Positive-mode phosphatidylcholines and sphingolipids in primary visual cortex of aged APOE3/3 mice

Primary visual cortex was dissected from 14–15-month-old male APOE3/3 targeted-replacement mice, which express human APOE ε3 instead of mouse Apoe. Lipid extracts normalised to tissue protein were analysed by targeted reverse-phase LC-MS/MS in positive ion mode, covering choline phospholipids and sphingolipids.

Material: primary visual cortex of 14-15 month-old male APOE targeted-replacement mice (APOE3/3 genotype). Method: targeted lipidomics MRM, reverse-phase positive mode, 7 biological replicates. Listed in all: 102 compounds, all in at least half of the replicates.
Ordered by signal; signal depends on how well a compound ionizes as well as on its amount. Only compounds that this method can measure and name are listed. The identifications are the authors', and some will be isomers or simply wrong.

| Rank | Molecule |
| --- | --- |
| 1 | PC 32:0 |
| 2 | PC 34:1 |
| 3 | SM with a 18:0 acyl chain |
| 4 | PC 36:4 |
| 5 | PC 36:1 |
| 6 | PC 34:0 |
| 7 | PC 30:0 |
| 8 | PC 38:4 |
| 9 | PC 38:6 |
| 10 | PC 40:6 |
| 11 | SM with a 20:0 acyl chain |
| 12 | PC 36:2 |
| 13 | PC 32:1 |
| 14 | SM with a 16:0 acyl chain |
| 15 | PC 38:5 |
| 16 | PC 40:7 |
| 17 | HexCer with a 24:1 acyl chain |
| 18 | SM with a 24:1 acyl chain |
| 19 | PC 36:3 |
| 20 | SM with a 18:1 acyl chain |
| 21 | SM with a 22:0 acyl chain |
| 22 | PC 34:2 |
| 23 | SM with a 24:0 acyl chain |
| 24 | SM 18:0;O2 |
| 25 | PC O-32:0 |
| 26 | PC 40:5 |
| 27 | PC 36:0 |
| 28 | PC 38:3 |
| 29 | Cer with a 18:0 acyl chain |
| 30 | PC 40:4 |
| 31 | PC O-34:1 |
| 32 | HexCer with a 24:0 acyl chain |
| 33 | PC O-34:0 |
| 34 | SM 18:1;O2 |
| 35 | PC 38:2 |
| 36 | PC 42:7 |
| 37 | HexCer with a 18:0 acyl chain |
| 38 | PC 38:1 |
| 39 | SM 24:1;O2 |
| 40 | HexCer with a 22:0 acyl chain |
| 41 | PC O-36:0 |
| 42 | PC O-36:1 |
| 43 | LPC 16:0 |
| 44 | PC O-32:1 |
| 45 | SM 20:0;O2 |
| 46 | LacCer 18:0 |
| 47 | PC O-40:6 |
| 48 | PC 42:6 |
| 49 | HexCer with a 22:1 acyl chain |
| 50 | PC O-38:4 |
| 51 | HexCer with a 20:0 acyl chain |
| 52 | PC O-40:4 |
| 53 | SM 22:0;O2 |
| 54 | PC O-38:5 |
| 55 | PC O-36:2 |
| 56 | LPC 18:0 |
| 57 | LPC 18:1 |
| 58 | SM 16:0;O2 |
| 59 | PC 42:5 |
| 60 | LPC O-18:0 |
| 61 | SM with a 26:1 acyl chain |
| 62 | PC 38:0 |
| 63 | PC O-30:0 |
| 64 | PC O-36:3 |
| 65 | PC O-34:2 |
| 66 | Cer with a 16:1 acyl chain |
| 67 | SM 24:0;O2 |
| 68 | SM 22:1;O2 |
| 69 | PC O-40:5 |
| 70 | PC O-38:2 |
| 71 | SM 20:1;O2 |
| 72 | PC O-38:3 |
| 73 | Cer with a 22:1 acyl chain |
| 74 | Cer with a 24:1 acyl chain |
| 75 | PC O-42:6 |
| 76 | PC O-42:5 |
| 77 | SM with a 26:0 acyl chain |
| 78 | Cer with a 20:0 acyl chain |
| 79 | LPC 20:4 |
| 80 | SM 16:1;O2 |
| 81 | HexCer with a 18:1 acyl chain |
| 82 | LacCer 24:1 |
| 83 | Cer with a 20:1 acyl chain |
| 84 | HexCer with a 26:1 acyl chain |
| 85 | Cer with a 22:0 acyl chain |
| 86 | HexCer with a 20:1 acyl chain |
| 87 | LacCer 24:0 |
| 88 | SM 26:1;O2 |
| 89 | SM 26:2;O2 |
| 90 | LacCer 20:0 |
| 91 | HexCer with a 16:0 acyl chain |
| 92 | LacCer 22:0 |
| 93 | Cer with a 24:0 acyl chain |
| 94 | LacCer 16:0 |
| 95 | Cer with a 16:0 acyl chain |
| 96 | HexCer with a 26:0 acyl chain |
| 97 | Cer with a 18:1 acyl chain |
| 98 | LPC 20:3 |
| 99 | LPC O-18:1 |
| 100 | HexCer with a 16:1 acyl chain |
| 101 | LPC O-16:0 |
| 102 | LPC O-20:0 |

Phosphatidylcholines PC 32:0 and PC 34:1 and 18:0 sphingomyelin rank highest. Very-long-chain hexosylceramide (24:1) and 24:1 sphingomyelin, both characteristic of myelin, also appear well up the list. Their level will depend on how much white matter the dissection includes.